Title: PF3D7_1469900 Protein MGET, Plasmodium falciparum

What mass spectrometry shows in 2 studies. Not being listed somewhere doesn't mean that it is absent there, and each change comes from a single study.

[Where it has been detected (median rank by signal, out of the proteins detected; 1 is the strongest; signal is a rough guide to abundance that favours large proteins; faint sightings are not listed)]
- cultured cells (Plasmodium falciparum with Homo sapiens)  rank 1000 of 2500 (1 study)

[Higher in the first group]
- Plasmodium falciparum parasites in cultured human red blood cells, whole cell lysate; GID1 knockout vs wild type: 1.6x (n=5)

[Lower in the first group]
- Plasmodium falciparum parasites in cultured human red blood cells, whole cell lysate; GID2 knockout vs wild type: 1.6x (n=5)
- Plasmodium falciparum IGP2 gametocytes in cultured human red blood cells; DPL deletion vs wild type, day 6: 3.8x (n=4)
- Plasmodium falciparum IGP2 gametocytes in cultured human red blood cells; DPL deletion vs wild type, day 9: 3.9x (n=4)
- Plasmodium falciparum IGP2 gametocytes in cultured human red blood cells; DPL deletion vs wild type, day 12: 6x (n=4)